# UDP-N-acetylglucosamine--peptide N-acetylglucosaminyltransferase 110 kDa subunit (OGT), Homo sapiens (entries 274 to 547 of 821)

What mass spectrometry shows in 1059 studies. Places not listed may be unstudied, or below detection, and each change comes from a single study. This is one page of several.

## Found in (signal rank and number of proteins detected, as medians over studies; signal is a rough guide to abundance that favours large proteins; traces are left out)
- dermal microvascular endothelial cells — rank 1800 of 6700 (2 studies, 1800 to 1900)
- iPS cells — rank 1400 of 3800 (4 studies, 1300 to 1700)
- kidney endothelial cells — rank 2100 of 8500 (1 study)
- ES-2 cells — rank 1600 of 4800 (1 study)
- SW1710 cells — rank 1100 of 2500 (1 study)
- GAMG cells — rank 1900 of 7000 (2 studies, 1800 to 2000)
- Expi293F cells — rank 1300 of 3400 (1 study)
- RH36 cells — rank 1500 of 4300 (1 study)
- LNCaP AI cells — rank 1800 of 6700 (1 study)
- bone marrow mesenchymal stem cells — rank 1700 of 5500 (2 studies, 1500 to 1800)
- C-28/I2 cells — rank 1400 of 3800 (1 study)
- SU.86.86 cells — rank 2000 of 7900 (1 study)
- 293T cells — rank 1700 of 5400 (2 studies, 1300 to 2000)
- THP-1 cells — rank 1500 of 4400 (19 studies, middle half 1300 to 1900)
- glioblastoma stem cells — rank 1300 of 3400 (1 study)
- LGG275 astrocytoma cells — rank 1700 of 5300 (1 study)
- liver endothelial cells — rank 2100 of 8400 (1 study)
- SUP-T1 cells — rank 1300 of 3100 (1 study)
- OE33 cells — rank 1500 of 4600 (2 studies, 1300 to 1800)
- A549 cells (Homo sapiens with Influenza A virus) — rank 1900 of 7100 (4 studies, 1400 to 3200)
- trophoblast stem cells — rank 1600 of 5200 (2 studies, 1400 to 1900)
- A2780 cells — rank 2000 of 7300 (3 studies, 1900 to 2000)
- WaGa cells (Homo sapiens with Merkel cell polyomavirus) — rank 1500 of 4200 (1 study)
- B cells — rank 1600 of 4900 (2 studies, 1500 to 1700)
- foreskin fibroblasts — rank 2000 of 7200 (1 study)
- Merkel cell carcinoma xenograft tumor (Homo sapiens with Mus musculus) — rank 2400 of 11000 (1 study)
- cancer-associated fibroblasts — rank 1900 of 6700 (2 studies, 1200 to 2600)
- QBI-293 cells — rank 1900 of 7000 (1 study)
- MOLM-13 cells — rank 1600 of 4800 (4 studies, 1500 to 1700)
- JeKo-1 cells — rank 1700 of 5500 (1 study)
- ARPE-19 cells — rank 1900 of 6600 (2 studies, 1500 to 2300)
- cardiac endothelial cells — rank 2100 of 8400 (1 study)
- NT2 cells — rank 1800 of 6100 (2 studies, 1500 to 2100)
- placental villi (Homo sapiens with Zika virus) — rank 1300 of 3200 (1 study)
- mesangial cells — rank 1900 of 6800 (1 study)
- BT-549 cells — rank 1800 of 5900 (4 studies, 980 to 2100)
- A1847 cells — rank 1500 of 4400 (1 study)
- dental pulp stem cells — rank 1500 of 4400 (1 study)
- PC-3 cells — rank 1800 of 5800 (10 studies, middle half 1300 to 2000)
- EA.hy926 cells — rank 2100 of 7900 (2 studies, 1500 to 2700)
- LS174T cells — rank 1600 of 4700 (2 studies)
- SK-MEL-239 cells — rank 1600 of 4700 (1 study)
- H1792 cells — rank 1300 of 2900 (1 study)
- olfactory bulb — rank 1200 of 2700 (1 study)
- cerebellum — rank 1400 of 3700 (4 studies, 600 to 2000)
- ACH-3P cells — rank 1200 of 2600 (1 study)
- IMR-90 cells — rank 2000 of 7500 (1 study)
- brain — rank 1600 of 4500 (4 studies, 1300 to 1700)
- CD4+ CAR-T cells — rank 1700 of 5100 (1 study)
- blood outgrowth endothelial cells — rank 2200 of 8300 (1 study)
- melanoma — rank 2000 of 7400 (2 studies, 1600 to 2400)
- BLM cells — rank 2100 of 7700 (1 study)
- neuroblastoma cells — rank 1200 of 2700 (2 studies, 1100 to 1400)
- organotypic epidermis — rank 1900 of 6700 (1 study)
- T47D cells — rank 1700 of 5200 (6 studies, 490 to 2500)
- Hs 578T cells — rank 1800 of 5600 (2 studies, 1200 to 2400)
- HPNE cells — rank 1700 of 4900 (1 study)
- synovial fibroblasts — rank 1800 of 6000 (1 study)
- CD3+ T cells — rank 1300 of 3100 (1 study)
- induced regulatory T cells — rank 1400 of 3500 (1 study)
- mature monocyte-derived dendritic cells — rank 1500 of 3800 (1 study)
- kidney cortex — rank 1900 of 6200 (1 study)
- acute myeloid leukemia cells — rank 1600 of 4300 (1 study)
- SK-MEL-2 cells — rank 1900 of 6600 (1 study)
- ventricular zone — rank 1200 of 2600 (1 study)
- DKFZ-BT66 cells — rank 1800 of 5700 (1 study)
- MCF-7 cells — rank 1800 of 5600 (24 studies, middle half 1400 to 2100)
- iPSC-derived retinal pigment epithelium — rank 2100 of 7600 (1 study)
- THP-1 macrophages — rank 1700 of 4900 (7 studies, 1200 to 2700)
- U2OS cells — rank 1700 of 5000 (19 studies, middle half 1300 to 1800)
- U251 cells — rank 1800 of 5400 (3 studies, 1500 to 1800)
- NIH:OVCAR-3 cells — rank 1700 of 4900 (1 study)
- HMC3 cells — rank 2200 of 8100 (2 studies, 1800 to 2600)
- urothelial tumor cells — rank 1500 of 3700 (1 study)
- GP2d cells — rank 1900 of 6200 (1 study)
- Caco-2 cells (Homo sapiens with Severe acute respiratory syndrome coronavirus 2) — rank 1700 of 5100 (4 studies, 1400 to 2600)
- MDA-MB-231 cells — rank 1600 of 4500 (37 studies, middle half 1300 to 2000)
- colorectal cancer organoids — rank 1900 of 6300 (2 studies, 1100 to 2800)
- skin tumor — rank 2000 of 6500 (1 study)
- skull bone marrow — rank 1600 of 4300 (1 study)
- LUHMES cells — rank 1700 of 4700 (2 studies)
- NCI-H292 cells — rank 1900 of 6000 (1 study)
- SK-N-BE(2)-C cells — rank 1700 of 4700 (1 study)
- glioma stem cells — rank 2100 of 7000 (3 studies, 1600 to 2200)
- SiHa cells (Homo sapiens with Human papillomavirus type 16) — rank 1600 of 3900 (1 study)
- monocyte-derived mature dendritic cells (Homo sapiens with Human alphaherpesvirus 1) — rank 1600 of 3900 (1 study)
- Burkitt lymphoma tumor — rank 1700 of 4900 (1 study)
- HSMM-C3 cells — rank 1600 of 4100 (1 study)
- UPMM3 cells — rank 1400 of 3200 (1 study)
- CaOV3 cells — rank 1800 of 5000 (1 study)
- iPSC-derived dopaminergic neurons — rank 2300 of 8800 (1 study)
- HT-29 cells — rank 2200 of 7500 (5 studies, 1200 to 2700)
- iPSC-derived microglia — rank 2000 of 6500 (3 studies, 1300 to 2200)
- pleura — rank 1900 of 5500 (1 study)
- ChiPS4 cells — rank 1600 of 3900 (1 study)
- MV4-11 cells — rank 2000 of 6300 (6 studies, 1400 to 2900)
- SK-MEL-147 cells — rank 2300 of 8000 (1 study)
- monocyte-derived macrophages — rank 1900 of 5700 (6 studies, 150 to 2800)
- A431 cells — rank 2200 of 7900 (3 studies, 1300 to 2400)
- UPMM2 cells — rank 1400 of 3000 (1 study)
- SK-BR-3 cells — rank 1900 of 5600 (3 studies, 820 to 3500)
- pelvis — rank 1900 of 5400 (1 study)
- right atrium — rank 1800 of 5200 (2 studies, 1600 to 2100)
- synovial membrane — rank 2100 of 7000 (1 study)
- neural stem cell spheroids — rank 1300 of 2600 (1 study)
- CHME3 cells — rank 1600 of 3800 (1 study)
- monocyte-derived mature dendritic cells — rank 1600 of 3900 (1 study)
- BxPC-3 cells — rank 1500 of 3400 (2 studies)
- HFF-1 cells (Homo sapiens with Human betaherpesvirus 5) — rank 1800 of 5100 (1 study)
- conventional CD4+ T cells — rank 1400 of 3000 (1 study)
- DKFZ-BT40 cells — rank 1900 of 5600 (1 study)
- Purkinje cells — rank 1500 of 3400 (1 study)
- colon organoids — rank 1900 of 5400 (2 studies, 1600 to 2200)
- regulatory T cells — rank 1400 of 3100 (1 study)
- HD-MB03 cells — rank 1700 of 4300 (2 studies, 1600 to 1800)
- iPSC-derived midbrain progenitor cells — rank 2100 of 6700 (1 study)
- MKL-1 cells (Homo sapiens with Merkel cell polyomavirus) — rank 1600 of 3900 (1 study)
- glioblastoma cells — rank 2100 of 6400 (5 studies, 990 to 3700)
- EGI-1 cells — rank 2000 of 5800 (1 study)
- iPSC-derived cardiomyocytes — rank 2000 of 6100 (6 studies, 1400 to 3100)
- pancreatic tumor — rank 2400 of 8200 (2 studies)
- mature monocyte-derived dendritic cells (Homo sapiens with human herpesvirus 1) — rank 1600 of 3800 (1 study)
- A549 cells (Homo sapiens with Severe acute respiratory syndrome coronavirus 2) — rank 1700 of 4100 (4 studies, 1300 to 1900)
- NCI-H1650 cells — rank 1500 of 3300 (1 study)
- iPSC-derived podocytes — rank 1500 of 3400 (1 study)
- PNT1A cells — rank 1900 of 5300 (1 study)
- Ramos cells — rank 2000 of 5500 (4 studies, 1600 to 2300)
- MelJuSo cells — rank 1900 of 5000 (2 studies, 1500 to 2200)
- iPSC-derived myoblasts — rank 2000 of 5700 (1 study)
- pericytes — rank 2100 of 6500 (1 study)
- SW1463 cells — rank 2500 of 8600 (1 study)
- MDA-MB-435 cells — rank 1200 of 2000 (1 study)
- QH cells — rank 1600 of 3500 (1 study)
- Ewing sarcoma cells — rank 2300 of 7300 (1 study)
- RPMI-8226 cells — rank 2100 of 6200 (2 studies, 1900 to 2300)
- bone marrow plasma cells — rank 1900 of 4900 (2 studies, 1300 to 2400)
- hepatic stellate cells — rank 2100 of 6400 (1 study)
- HEK293A cells — rank 1800 of 4400 (1 study)
- Ishikawa cells — rank 2000 of 5400 (2 studies, 1500 to 2400)
- midbrain organoids — rank 1800 of 4400 (2 studies, 1300 to 2300)
- OVCAR-3 cells — rank 2500 of 8700 (2 studies, 2000 to 3000)
- RPTEC/TERT1 cells — rank 1600 of 3300 (2 studies, 1500 to 1600)
- C1R cells — rank 1300 of 2200 (1 study)
- NCI-H1975 cells — rank 2000 of 5500 (2 studies, 1800 to 2200)
- AGS cells — rank 2000 of 5300 (3 studies, 1900 to 2000)
- CD34+ bone marrow cells — rank 1700 of 4100 (1 study)
- 143B cells — rank 1800 of 4500 (1 study)
- LX-2 cells — rank 2300 of 7300 (2 studies, 1500 to 3200)
- THP-1 cells (Homo sapiens with Mycobacterium marinum) — rank 1500 of 3100 (1 study)
- liver sinusoidal endothelial cells — rank 2200 of 6800 (1 study)
- middle temporal gyrus — rank 1600 of 3200 (1 study)
- iPSC-derived astrocytes — rank 2300 of 6800 (4 studies, 1000 to 3400)
- HUVEC — rank 2200 of 6500 (5 studies, 1800 to 3500)
- K562 cells — rank 2200 of 6100 (21 studies, middle half 1200 to 2700)
- HT-1080 cells — rank 2000 of 5000 (5 studies, 1200 to 2600)
- HEK293T cells (Homo sapiens with Severe acute respiratory syndrome coronavirus 2) — rank 2000 of 5200 (1 study)
- white matter — rank 1700 of 3600 (3 studies, 860 to 1900)
- prostate cancer cells — rank 2300 of 7100 (3 studies, 880 to 2800)
- DLD-1 cells — rank 1700 of 3800 (9 studies, middle half 1600 to 2000)
- urothelial tumoroids — rank 1700 of 3800 (1 study)
- astrocytes (Homo sapiens with Severe acute respiratory syndrome coronavirus 2) — rank 2100 of 5600 (1 study)
- NCI-H838 cells — rank 1600 of 3100 (1 study)
- SeAx cells — rank 1600 of 3500 (1 study)
- KURAMOCHI cells — rank 2000 of 5100 (1 study)
- WPMY-1 cells — rank 1500 of 3100 (1 study)
- granulosa cells — rank 2000 of 5200 (2 studies)
- NCI-H23 cells — rank 2200 of 6100 (2 studies, 1900 to 2400)
- MEG-01 cells — rank 2400 of 7300 (2 studies, 1900 to 2900)
- Huh7 cells (Homo sapiens with Severe acute respiratory syndrome coronavirus 2) — rank 2100 of 5900 (2 studies, 1500 to 2800)
- MCF10A cells — rank 2200 of 6300 (7 studies, 880 to 2400)
- AML blasts — rank 2100 of 5800 (2 studies, 1800 to 2500)
- colon cancer cells — rank 2200 of 6100 (1 study)
- astrocytes (Homo sapiens with Human immunodeficiency virus 1 with Severe acute respiratory syndrome coronavirus 2) — rank 2100 of 5600 (1 study)
- LPS141 cells — rank 2300 of 6600 (1 study)
- left atrium — rank 2000 of 5300 (1 study)
- T cells — rank 1900 of 4400 (5 studies, 1000 to 2400)
- 22Rv1 cells — rank 2100 of 5600 (4 studies, 1300 to 3200)
- bronchial epithelial cells (Homo sapiens with Severe acute respiratory syndrome coronavirus 2) — rank 2100 of 5400 (1 study)
- tumor — rank 2200 of 6200 (1 study)
- iPSC-derived macrophages — rank 2100 of 5300 (3 studies, 2000 to 2300)
- retinal pigment epithelium — rank 2400 of 7100 (1 study)
- OVCAR-8 cells — rank 2300 of 6300 (2 studies, 970 to 3600)
- HBEC3-KT cells — rank 1900 of 4600 (1 study)
- sensorimotor cortex — rank 1600 of 3200 (1 study)
- SQ20B cells — rank 1600 of 3200 (1 study)
- proximal tubular epithelial cells — rank 2300 of 6400 (1 study)
- Caki-1 cells — rank 1500 of 2800 (2 studies, 1400 to 1600)
- pericytes (Homo sapiens with Human immunodeficiency virus 1 with Severe acute respiratory syndrome coronavirus 2) — rank 2300 of 6500 (1 study)
- Capan-2 cells — rank 2000 of 4900 (1 study)
- vertebra — rank 2200 of 5700 (1 study)
- BeWo b30 cells — rank 1800 of 4000 (1 study)
- A375R cells — rank 2200 of 5600 (1 study)
- skin fibroblasts — rank 1900 of 4400 (7 studies, 1000 to 2400)
- bronchial epithelial cells (Homo sapiens with Severe acute respiratory syndrome-related coronavirus) — rank 2100 of 5400 (1 study)
- CD8+ T cells — rank 1600 of 2900 (1 study)
- bronchial epithelial cells — rank 2100 of 5500 (1 study)
- HFF-1 cells (Homo sapiens with Monkeypox virus) — rank 1600 of 3000 (1 study)
- OVSAHO cells — rank 2000 of 5000 (1 study)
- LN-229 cells — rank 1600 of 2900 (1 study)
- dermal fibroblasts — rank 2200 of 5700 (8 studies, middle half 1900 to 2900)
- pericytes (Homo sapiens with Severe acute respiratory syndrome coronavirus 2) — rank 2400 of 6500 (1 study)
- AML cells — rank 2200 of 5800 (4 studies, 390 to 2700)
- VCaP cells — rank 2300 of 6300 (2 studies, 1800 to 2800)
- lung tumor — rank 2400 of 6600 (3 studies, 1500 to 3300)
- KGN cells — rank 1900 of 4100 (3 studies, 1800 to 2600)
- PSN1 cells — rank 2800 of 8900 (1 study)
- A431/CCKBR cells — rank 1800 of 3500 (1 study)
- iPSC-derived cardioids — rank 2000 of 4600 (1 study)
- pancreatic duct-like organoids — rank 2100 of 5200 (2 studies, 1500 to 2800)
- ovarian tumor — rank 2600 of 7300 (3 studies, 2000 to 2900)
- KM12 cells — rank 2200 of 5500 (2 studies, 1800 to 2700)
- DAOY cells — rank 2300 of 5900 (2 studies, 1400 to 3200)
- intrahepatic cholangiocarcinoma cell lines — rank 1600 of 2700 (1 study)
- left ventricle — rank 2300 of 5600 (4 studies, 2000 to 2600)
- pluripotent stem cells — rank 2300 of 5600 (1 study)
- HK-2 cells — rank 2000 of 4600 (2 studies, 1500 to 2600)
- lung — rank 2300 of 5800 (5 studies, 2000 to 3700)
- CHP-212 cells — rank 1300 of 1900 (1 study)
- HSC-6 cells — rank 1700 of 3200 (1 study)
- pancreatic neuroendocrine neoplasm — rank 2500 of 7000 (1 study)
- cartilage chondrocytes — rank 1700 of 3100 (1 study)
- temporal lobe — rank 1900 of 3800 (1 study)
- blood — rank 1800 of 3400 (1 study)
- NCH82 cells — rank 1600 of 2600 (1 study)
- prostate cancer organoids — rank 2600 of 7100 (1 study)
- bone marrow mesenchymal stromal cells — rank 2100 of 4800 (2 studies, 1800 to 2500)
- skull — rank 2000 of 4200 (2 studies, 1800 to 2200)
- SF188 cells — rank 1600 of 2800 (1 study)
- breast tumor — rank 2100 of 4600 (5 studies, 960 to 3100)
- SCC61 cells — rank 1800 of 3300 (1 study)
- tonsil — rank 2200 of 5000 (1 study)
- H4 neuroglioma cells — rank 1800 of 3500 (1 study)
- astrocytes — rank 2100 of 4800 (2 studies, 2000 to 2300)
- RPE1 cells — rank 2100 of 4600 (3 studies, 2000 to 2500)
- podocytes — rank 1700 of 2900 (1 study)
- OV81.2 cells — rank 2600 of 7200 (1 study)
- SNU-387 cells — rank 2500 of 6300 (2 studies, 2000 to 3000)
- HFF-1 cells — rank 2100 of 4700 (4 studies, 1700 to 2500)
- OKF6/TERT1 cells — rank 2000 of 4100 (1 study)
- endothelial colony forming cells — rank 2900 of 8300 (1 study)
- RT-112 cells — rank 1600 of 2600 (1 study)
- gingival fibroblasts (Homo sapiens with Human alphaherpesvirus 1) — rank 2300 of 5200 (1 study)
- leukemic stem/progenitor cells — rank 2800 of 7800 (1 study)
- patient-derived glioblastoma cells — rank 2000 of 4100 (1 study)
- intestinal epithelial cell monolayers — rank 2400 of 5500 (1 study)
- placenta barrier model — rank 2700 of 7000 (1 study)
- SK-N-SH cells (Homo sapiens with Severe acute respiratory syndrome coronavirus 2) — rank 2200 of 4600 (1 study)
- valve interstitial cells — rank 2800 of 7600 (1 study)
- monocytes — rank 1900 of 3400 (2 studies, 1600 to 2200)
- NCI-H2030 cells — rank 2400 of 5600 (2 studies, 2300 to 2600)
- PeTa cells — rank 2000 of 3700 (1 study)
- ECRF24 cells — rank 1900 of 3300 (1 study)
- motor cortex — rank 1800 of 3000 (1 study)
- endothelial cells — rank 2100 of 4300 (1 study)
- low-density neutrophils — rank 1800 of 3200 (1 study)
- KM12C cells — rank 2700 of 6800 (1 study)
- OMM2.5 cells — rank 1900 of 3400 (1 study)
- JSQ-3 cells — rank 1900 of 3300 (1 study)
- MRC-5 cells (Homo sapiens with Simian adenovirus Y25 with Severe acute respiratory syndrome coronavirus 2) — rank 2500 of 5900 (1 study)
- HCT-15 cells — rank 2500 of 5900 (2 studies, 800 to 4200)
- occipital cortex — rank 2000 of 3800 (1 study)
- mobilized peripheral blood CD34+ cells — rank 3000 of 8300 (1 study)
- iPSC-derived cortical neurons — rank 2400 of 5500 (2 studies, 2400 to 2500)
- HEL cells — rank 2400 of 5500 (1 study)
- parietal cortex — rank 2000 of 3700 (1 study)
- liver spheroids — rank 2600 of 5900 (1 study)
- ACHN cells — rank 2000 of 3400 (1 study)
- hTERT-BJ-5ta fibroblasts — rank 1600 of 2300 (1 study)
- 2102Ep cells — rank 1900 of 3200 (1 study)
- Jurkat cells — rank 2700 of 6500 (14 studies, middle half 2100 to 3200)
- AC16 cells (Homo sapiens with Severe acute respiratory syndrome coronavirus 2) — rank 2200 of 4400 (1 study)
- brainstem organoids — rank 1800 of 3000 (1 study)
- head and neck squamous cell carcinoma tumor — rank 3200 of 9200 (1 study)
- H1975 cells — rank 1900 of 3000 (1 study)